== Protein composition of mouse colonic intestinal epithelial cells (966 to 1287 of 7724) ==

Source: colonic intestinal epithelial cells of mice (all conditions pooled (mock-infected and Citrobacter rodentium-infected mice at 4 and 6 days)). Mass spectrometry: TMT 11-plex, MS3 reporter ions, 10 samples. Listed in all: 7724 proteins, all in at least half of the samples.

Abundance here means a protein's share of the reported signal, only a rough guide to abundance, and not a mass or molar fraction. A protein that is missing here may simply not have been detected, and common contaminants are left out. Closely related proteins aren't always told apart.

Pcbp1 (Poly(rC)-binding protein 1): 0.024%; Mst1r (Macrophage-stimulating protein receptor): 0.024%; Ufl1 (E3 UFM1-protein ligase 1): 0.024%; Tradd (Tumor necrosis factor receptor type 1-associated DEATH domain protein): 0.024%; Psmd12 (26S proteasome non-ATPase regulatory subunit 12): 0.024%; Mtarc2 (Mitochondrial amidoxime reducing component 2): 0.024%; Pgm3 (Phosphoacetylglucosamine mutase): 0.024%; Htt (Huntingtin): 0.024%; Rcn2 (Reticulocalbin-2): 0.024%; Usp24 (Ubiquitin carboxyl-terminal hydrolase 24): 0.024%.
Sin3a (Paired amphipathic helix protein Sin3a): 0.024%; Mark2 (Serine/threonine-protein kinase MARK2): 0.024%; Adgrg7 (Adhesion G-protein coupled receptor G7): 0.024%; Cul5 (Cullin-5): 0.024%; Cstf3 (Cleavage stimulation factor subunit 3): 0.024%; Eif2s3x (Eukaryotic translation initiation factor 2 subunit 3, X-linked): 0.024%; Dync1li1 (Cytoplasmic dynein 1 light intermediate chain 1): 0.024%; Smg1 (Serine/threonine-protein kinase SMG1): 0.024%; Rps19 (Small ribosomal subunit protein eS19): 0.024%; Stat3 (Signal transducer and activator of transcription 3): 0.024%.
Trrap (Transformation/transcription domain-associated protein): 0.024%; Golga1 (Golgin subfamily A member 1): 0.024%; Septin7 (Septin-7): 0.024%; Cndp2 (Cytosolic non-specific dipeptidase): 0.024%; Coro1c (Coronin-1C): 0.024%; Cpsf1 (Cleavage and polyadenylation specificity factor subunit 1): 0.024%; Dnajc10 (DnaJ homolog subfamily C member 10): 0.024%; Snrnp70 (U1 small nuclear ribonucleoprotein 70 kDa): 0.024%; Cdkn2aip (CDKN2A-interacting protein): 0.024%; Dglucy (D-glutamate cyclase, mitochondrial): 0.024%.
Ruvbl1 (RuvB-like 1): 0.024%; Gnl3 (Guanine nucleotide-binding protein-like 3): 0.024%; Aacs (Acetoacetyl-CoA synthetase): 0.024%; Elp1 (Elongator complex protein 1): 0.024%; Pmm2 (Phosphomannomutase 2): 0.024%; Rbm14 (RNA-binding protein 14): 0.024%; Hectd1 (E3 ubiquitin-protein ligase HECTD1): 0.024%; Nme2 (Nucleoside diphosphate kinase B): 0.024%; Ap2b1 (AP-2 complex subunit beta): 0.024%; Jak1 (Tyrosine-protein kinase JAK1): 0.024%.
Eif3i (Eukaryotic translation initiation factor 3 subunit I): 0.024%; Rps9 (Small ribosomal subunit protein uS4): 0.024%; Sart3 (Spliceosome associated factor 3, U4/U6 recycling protein): 0.024%; Dctn2 (Dynactin subunit 2): 0.024%; Kif2a (Kinesin-like protein KIF2A): 0.024%; Ces2c (Acylcarnitine hydrolase): 0.024%; Rrp12 (RRP12-like protein): 0.024%; Arhgef16 (Rho guanine nucleotide exchange factor 16): 0.024%; Lars2 (Probable leucine--tRNA ligase, mitochondrial): 0.023%; Pi4ka (Phosphatidylinositol 4-kinase alpha): 0.023%.
Rps5 (Small ribosomal subunit protein uS7): 0.023%; Cherp (Calcium homeostasis endoplasmic reticulum protein): 0.023%; Gk (Glycerol kinase): 0.023%; Tnfaip3 (Tumor necrosis factor alpha-induced protein 3): 0.023%; Ndufa13 (NADH dehydrogenase [ubiquinone] 1 alpha subcomplex subunit 13): 0.023%; Appl2 (DCC-interacting protein 13-beta): 0.023%; Ifih1 (Interferon-induced helicase C domain-containing protein 1): 0.023%; Pitpna (Phosphatidylinositol transfer protein alpha isoform): 0.023%; Ptpn6 (Tyrosine-protein phosphatase non-receptor type 6): 0.023%; Ogt (UDP-N-acetylglucosamine--peptide N-acetylglucosaminyltransferase 110 kDa subunit): 0.023%.
Pik3c2a (Phosphatidylinositol 4-phosphate 3-kinase C2 domain-containing subunit alpha): 0.023%; Clint1 (Clathrin interactor 1): 0.023%; Rtn4 (Reticulon-4): 0.023%; Timm44 (Mitochondrial import inner membrane translocase subunit TIM44): 0.023%; P01878 (Ig alpha chain C region): 0.023%; Rcc1 (Regulator of chromosome condensation): 0.023%; Hmgb2 (High mobility group protein B2): 0.023%; Cars1 (Cysteine--tRNA ligase, cytoplasmic): 0.023%; Coq5 (2-methoxy-6-polyprenyl-1,4-benzoquinol methylase, mitochondrial): 0.023%; Rps16 (Small ribosomal subunit protein uS9): 0.023%.
Kdm1a (Lysine-specific histone demethylase 1A): 0.023%; Scfd1 (Sec1 family domain-containing protein 1): 0.023%; Tbc1d8b (TBC1 domain family member 8B): 0.023%; Dync1li2 (Cytoplasmic dynein 1 light intermediate chain 2): 0.023%; Specc1 (Cytospin-B): 0.023%; Dhrs7 (Dehydrogenase/reductase SDR family member 7): 0.023%; Sf3a3 (Splicing factor 3A subunit 3): 0.023%; Ola1 (Obg-like ATPase 1): 0.023%; Psma1 (Proteasome subunit alpha type-1): 0.023%; Cops4 (COP9 signalosome complex subunit 4): 0.023%.
Fkbp5 (Peptidyl-prolyl cis-trans isomerase FKBP5): 0.023%; Cdc42 (Cell division control protein 42 homolog): 0.023%; Slc12a7 (Solute carrier family 12 member 7): 0.023%; Ralgapa2 (Ral GTPase-activating protein subunit alpha-2): 0.023%; Rps13 (Small ribosomal subunit protein uS15): 0.023%; Ehd4 (EH domain-containing protein 4): 0.023%; Odr4 (Protein odr-4 homolog): 0.023%; Rps7 (Small ribosomal subunit protein eS7): 0.023%; Gstm1 (Glutathione S-transferase Mu 1): 0.023%; Uba6 (Ubiquitin-like modifier-activating enzyme 6): 0.023%.
Nos2 (Nitric oxide synthase, inducible): 0.023%; Hars1 (Histidine--tRNA ligase, cytoplasmic): 0.023%; Nln (Neurolysin, mitochondrial): 0.023%; Rpl30 (Large ribosomal subunit protein eL30): 0.023%; Iigp1 (Interferon-inducible GTPase 1): 0.023%; Pnp (Purine nucleoside phosphorylase): 0.023%; Hbb-b2 (Hemoglobin subunit beta-2): 0.023%; Vps35l (VPS35 endosomal protein-sorting factor-like): 0.022%; Ap2m1 (AP-2 complex subunit mu): 0.022%; Ndufb7 (NADH dehydrogenase [ubiquinone] 1 beta subcomplex subunit 7): 0.022%.
Dop1b (Protein DOP1B): 0.022%; Fkbp15 (FK506-binding protein 15): 0.022%; Cyfip1 (Cytoplasmic FMR1-interacting protein 1): 0.022%; Vac14 (Protein VAC14 homolog): 0.022%; Nlrx1 (NLR family member X1): 0.022%; Naga (Alpha-N-acetylgalactosaminidase): 0.022%; Creld2 (Protein disulfide isomerase Creld2): 0.022%; Eno3 (Beta-enolase): 0.022%; Sec13 (Protein SEC13 homolog): 0.022%; Sult1b1 (Sulfotransferase 1B1): 0.022%.
Hars2 (Histidine--tRNA ligase, mitochondrial): 0.022%; Anxa5 (Annexin A5): 0.022%; As3mt (Arsenite methyltransferase): 0.022%; Rsu1 (Ras suppressor protein 1): 0.022%; Kif4 (Chromosome-associated kinesin KIF4): 0.022%; Naca (Nascent polypeptide-associated complex subunit alpha, muscle-specific form): 0.022%; Dhrs4 (Dehydrogenase/reductase SDR family member 4): 0.022%; Rpl15 (Large ribosomal subunit protein eL15): 0.022%; Eif2s1 (Eukaryotic translation initiation factor 2 subunit 1): 0.022%; Spr (Sepiapterin reductase): 0.022%.
Sec63 (Translocation protein SEC63 homolog): 0.022%; Tmem87a (Transmembrane protein 87A): 0.022%; Asah1 (Acid ceramidase): 0.022%; Lclat1 (Lysocardiolipin acyltransferase 1): 0.022%; Fgg (Fibrinogen gamma chain): 0.022%; Ndufa9 (NADH dehydrogenase [ubiquinone] 1 alpha subcomplex subunit 9, mitochondrial): 0.022%; Erp29 (Endoplasmic reticulum resident protein 29): 0.022%; Hp1bp3 (Heterochromatin protein 1-binding protein 3): 0.022%; Arpc1b (Actin-related protein 2/3 complex subunit 1B): 0.022%; Nbeal2 (Neurobeachin-like protein 2): 0.022%.
Pcm1 (Pericentriolar material 1 protein): 0.022%; Ftsj3 (pre-rRNA 2'-O-ribose RNA methyltransferase FTSJ3): 0.022%; Supv3l1 (ATP-dependent RNA helicase SUPV3L1, mitochondrial): 0.022%; Akr1b1 (Aldo-keto reductase family 1 member B1): 0.022%; Fdps (Farnesyl pyrophosphate synthase): 0.022%; Atp6v1a (V-type proton ATPase catalytic subunit A): 0.022%; Gtpbp4 (GTP-binding protein 4): 0.022%; Lrrc47 (Leucine-rich repeat-containing protein 47): 0.022%; Cdhr2 (Cadherin-related family member 2): 0.022%; Cul1 (Cullin-1): 0.022%.
Hm13 (Signal peptide peptidase): 0.022%; Vim (Vimentin): 0.022%; Zc3h11a (Zinc finger CCCH domain-containing protein 11A): 0.022%; Tars2 (Threonine--tRNA ligase, mitochondrial): 0.022%; Ndufa7 (NADH dehydrogenase [ubiquinone] 1 alpha subcomplex subunit 7): 0.022%; Htatsf1 (17S U2 SnRNP complex component HTATSF1): 0.022%; Trim25 (E3 ubiquitin/ISG15 ligase TRIM25): 0.022%; Hsd17b2 (Estradiol 17-beta-dehydrogenase 2): 0.022%; Cdk5rap3 (CDK5 regulatory subunit-associated protein 3): 0.022%; Rpl19 (Large ribosomal subunit protein eL19): 0.022%.
Stoml2 (Stomatin-like protein 2, mitochondrial): 0.022%; Rplp2 (Large ribosomal subunit protein P2): 0.022%; Vasp (Vasodilator-stimulated phosphoprotein): 0.022%; Snx1 (Sorting nexin-1): 0.022%; Klc4 (Kinesin light chain 4): 0.022%; Dtx3l (E3 ubiquitin-protein ligase DTX3L): 0.022%; Pdlim5 (PDZ and LIM domain protein 5): 0.022%; Stt3b (Dolichyl-diphosphooligosaccharide--protein glycosyltransferase subunit STT3B): 0.022%; Endod1 (Endonuclease domain-containing 1 protein): 0.022%; Mrps30 (Large ribosomal subunit protein mL65): 0.022%.
Pon2 (Serum paraoxonase/arylesterase 2): 0.022%; Myl12b (Myosin regulatory light chain 12B): 0.022%; Ap1b1 (AP-1 complex subunit beta-1): 0.022%; Trappc11 (Trafficking protein particle complex subunit 11): 0.022%; Glb1 (Beta-galactosidase): 0.022%; Asns (Asparagine synthetase [glutamine-hydrolyzing]): 0.021%; Dnajc7 (DnaJ homolog subfamily C member 7): 0.021%; Ndufa12 (NADH dehydrogenase [ubiquinone] 1 alpha subcomplex subunit 12): 0.021%; Ndufs8 (NADH dehydrogenase [ubiquinone] iron-sulfur protein 8, mitochondrial): 0.021%; Mcm3 (DNA replication licensing factor MCM3): 0.021%.
Isyna1 (Inositol-3-phosphate synthase 1): 0.021%; Ctr9 (RNA polymerase-associated protein CTR9 homolog): 0.021%; Strn (Striatin): 0.021%; Zfr (Zinc finger RNA-binding protein): 0.021%; Gatd3 (Glutamine amidotransferase-like class 1 domain-containing protein 3, mitochondrial): 0.021%; Flnc (Filamin-C): 0.021%; Esd (S-formylglutathione hydrolase): 0.021%; Spen (Msx2-interacting protein): 0.021%; Zw10 (Centromere/kinetochore protein zw10 homolog): 0.021%; Zc3h4 (Zinc finger CCCH domain-containing protein 4): 0.021%.
Ncln (BOS complex subunit NCLN): 0.021%; Mfn1 (Mitofusin-1): 0.021%; Ptk2b (Protein-tyrosine kinase 2-beta): 0.021%; Ppm1g (Protein phosphatase 1G): 0.021%; Stxbp3 (Syntaxin-binding protein 3): 0.021%; Clpp (ATP-dependent Clp protease proteolytic subunit, mitochondrial): 0.021%; Gtf3c1 (General transcription factor 3C polypeptide 1): 0.021%; U2af2 (Splicing factor U2AF 65 kDa subunit): 0.021%; Pde4dip (Myomegalin): 0.021%; Map2k1 (Dual specificity mitogen-activated protein kinase kinase 1): 0.021%.
Mapk13 (Mitogen-activated protein kinase 13): 0.021%; Mrps31 (Small ribosomal subunit protein mS31): 0.021%; Akap1 (A-kinase anchor protein 1, mitochondrial): 0.021%; Gss (Glutathione synthetase): 0.021%; Rbbp6 (E3 ubiquitin-protein ligase RBBP6): 0.021%; Pcnt (Pericentrin): 0.021%; Rhpn2 (Rhophilin-2): 0.021%; Nup160 (Nuclear pore complex protein Nup160): 0.021%; Adam10 (Disintegrin and metalloproteinase domain-containing protein 10): 0.021%; Lrpap1 (Alpha-2-macroglobulin receptor-associated protein): 0.021%.
Samm50 (Sorting and assembly machinery component 50 homolog): 0.021%; Lig1 (DNA ligase 1): 0.021%; Ermp1 (Endoplasmic reticulum metallopeptidase 1): 0.021%; Ap1g1 (AP-1 complex subunit gamma-1): 0.021%; Vcpip1 (Deubiquitinating protein VCPIP1): 0.021%; Capn5 (Calpain-5): 0.021%; Dgka (Diacylglycerol kinase alpha): 0.021%; St13 (Hsc70-interacting protein): 0.021%; Farp2 (FERM, ARHGEF and pleckstrin domain-containing protein 2): 0.021%; Fga (Fibrinogen alpha chain): 0.021%.
Gdpd1 (Lysophospholipase D GDPD1): 0.021%; Mta2 (Metastasis-associated protein MTA2): 0.021%; Hmgcl (Hydroxymethylglutaryl-CoA lyase, mitochondrial): 0.021%; Pfkl (ATP-dependent 6-phosphofructokinase, liver type): 0.021%; Farsa (Phenylalanine--tRNA ligase alpha subunit): 0.021%; Nop14 (Nucleolar protein 14): 0.021%; Rps23 (Small ribosomal subunit protein uS12): 0.021%; Ilf3 (Interleukin enhancer-binding factor 3): 0.021%; Gemin5 (Gem-associated protein 5): 0.021%; Ptpn23 (Tyrosine-protein phosphatase non-receptor type 23): 0.021%.
Wdr11 (WD repeat-containing protein 11): 0.021%; Caprin1 (Caprin-1): 0.021%; Tcerg1 (Transcription elongation regulator 1): 0.021%; Pold1 (DNA polymerase delta catalytic subunit): 0.021%; Gapvd1 (GTPase-activating protein and VPS9 domain-containing protein 1): 0.021%; Dkc1 (H/ACA ribonucleoprotein complex subunit DKC1): 0.021%; Cxadr (Coxsackievirus and adenovirus receptor homolog): 0.021%; Aldob (Fructose-bisphosphate aldolase B): 0.021%; Arhgdia (Rho GDP-dissociation inhibitor 1): 0.021%; Mrps22 (Small ribosomal subunit protein mS22): 0.021%.
Ncor1 (Nuclear receptor corepressor 1): 0.021%; Dhx29 (ATP-dependent RNA helicase DHX29): 0.021%; Rnf40 (E3 ubiquitin-protein ligase BRE1B): 0.021%; Prom1 (Prominin-1): 0.021%; Eif3g (Eukaryotic translation initiation factor 3 subunit G): 0.021%; Smpd3 (Sphingomyelin phosphodiesterase 3): 0.021%; Tfam (Transcription factor A, mitochondrial): 0.02%; Eps8l2 (Epidermal growth factor receptor kinase substrate 8-like protein 2): 0.02%; Synrg (Synergin gamma): 0.02%; Hspa1b (Heat shock 70 kDa protein 1B): 0.02%.
Clic1 (Chloride intracellular channel protein 1): 0.02%; Ptcd3 (Small ribosomal subunit protein mS39): 0.02%; Sun2 (SUN domain-containing protein 2): 0.02%; Nt5c (5'(3')-deoxyribonucleotidase, cytosolic type): 0.02%; Itsn2 (Intersectin-2): 0.02%; Znfx1 (NFX1-type zinc finger-containing protein 1): 0.02%; Atp6v0d1 (V-type proton ATPase subunit d 1): 0.02%; Mccc2 (Methylcrotonoyl-CoA carboxylase beta chain, mitochondrial): 0.02%; Zdhhc13 (Palmitoyltransferase ZDHHC13): 0.02%; Coro7 (Coronin-7): 0.02%.
Ist1 (IST1 homolog): 0.02%; Xpo7 (Exportin-7): 0.02%; Xab2 (Pre-mRNA-splicing factor SYF1): 0.02%; Gpa33 (Cell surface A33 antigen): 0.02%; Cog4 (Conserved oligomeric Golgi complex subunit 4): 0.02%; Gosr1 (Golgi SNAP receptor complex member 1): 0.02%; Oas1a (2'-5'-oligoadenylate synthase 1A): 0.02%; Gpx2 (Glutathione peroxidase 2): 0.02%; Eef1b (Elongation factor 1-beta): 0.02%; Ncapd2 (Condensin complex subunit 1): 0.02%.
Ankle2 (Ankyrin repeat and LEM domain-containing protein 2): 0.02%; Golph3l (Golgi phosphoprotein 3-like): 0.02%; Ap2a2 (AP-2 complex subunit alpha-2): 0.02%; Arpc4 (Actin-related protein 2/3 complex subunit 4): 0.02%; Mcm4 (DNA replication licensing factor MCM4): 0.02%; Usp4 (Ubiquitin carboxyl-terminal hydrolase 4): 0.02%; Srp68 (Signal recognition particle subunit SRP68): 0.02%; Ppp1r7 (Protein phosphatase 1 regulatory subunit 7): 0.02%; Bpnt2 (Golgi-resident adenosine 3',5'-bisphosphate 3'-phosphatase): 0.02%; Dynll1 (Dynein light chain 1, cytoplasmic): 0.02%.
Nhsl3 (NHS-like protein 3): 0.02%; Agpat4 (1-acyl-sn-glycerol-3-phosphate acyltransferase delta): 0.02%; Shmt1 (Serine hydroxymethyltransferase, cytosolic): 0.02%; Emc3 (ER membrane protein complex subunit 3): 0.02%; Acss2 (Acetyl-coenzyme A synthetase, cytoplasmic): 0.02%; Puf60 (Poly(U)-binding-splicing factor PUF60): 0.02%; Fbln1 (Fibulin-1): 0.02%; Dnaja3 (DnaJ homolog subfamily A member 3, mitochondrial): 0.02%; Acad8 (Isobutyryl-CoA dehydrogenase, mitochondrial): 0.02%; Mpst (3-mercaptopyruvate sulfurtransferase): 0.02%.
Exoc5 (Exocyst complex component 5): 0.02%; Tbrg4 (FAST kinase domain-containing protein 4): 0.02%; Spta1 (Spectrin alpha chain, erythrocytic 1): 0.02%; Elmo3 (Engulfment and cell motility protein 3): 0.02%; Mov10 (Putative helicase MOV-10): 0.02%; Ephb2 (Ephrin type-B receptor 2): 0.02%; Tomm40 (Mitochondrial import receptor subunit TOM40 homolog): 0.02%; Ndufs7 (NADH dehydrogenase [ubiquinone] iron-sulfur protein 7, mitochondrial): 0.02%; Ube3a (Ubiquitin-protein ligase E3A): 0.02%; Faf2 (FAS-associated factor 2): 0.02%.
Hexb (Beta-hexosaminidase subunit beta): 0.02%; Pxn (Paxillin): 0.02%; Apoa4 (Apolipoprotein A-IV): 0.02%; Rab35 (Ras-related protein Rab-35): 0.02%; Itprid2 (Protein ITPRID2): 0.02%; Ppif (Peptidyl-prolyl cis-trans isomerase F, mitochondrial): 0.02%; Otud4 (OTU domain-containing protein 4): 0.02%; Mapk3 (Mitogen-activated protein kinase 3): 0.02%; Mrps7 (Small ribosomal subunit protein uS7m): 0.02%; Rab3d (Ras-related protein Rab-3D): 0.02%.
Ran (GTP-binding nuclear protein Ran): 0.02%; Eif3e (Eukaryotic translation initiation factor 3 subunit E): 0.02%; Cog1 (Conserved oligomeric Golgi complex subunit 1): 0.02%; Cox6b1 (Cytochrome c oxidase subunit 6B1): 0.02%; Bphl (Serine hydrolase BPHL): 0.02%; Apex1 (DNA repair nuclease/redox regulator APEX1): 0.02%; Hibch (3-hydroxyisobutyryl-CoA hydrolase, mitochondrial): 0.019%; Pum3 (Pumilio homolog 3): 0.019%; Cacybp (Calcyclin-binding protein): 0.019%; Ncstn (Nicastrin): 0.019%.
Rab1b (Ras-related protein Rab-1B): 0.019%; Rnmt (mRNA cap guanine-N(7) methyltransferase): 0.019%; Pgap1 (GPI inositol-deacylase): 0.019%; Spg7 (Mitochondrial inner membrane m-AAA protease component paraplegin): 0.019%; Ywhaq (14-3-3 protein theta): 0.019%; Tbl3 (Transducin beta-like protein 3): 0.019%; Niban2 (Protein Niban 2): 0.019%; Lss (Lanosterol synthase): 0.019%; Snx5 (Sorting nexin-5): 0.019%; Alg5 (Dolichyl-phosphate beta-glucosyltransferase): 0.019%.
Aldh4a1 (Delta-1-pyrroline-5-carboxylate dehydrogenase, mitochondrial): 0.019%; Ces1d (Carboxylesterase 1D): 0.019%.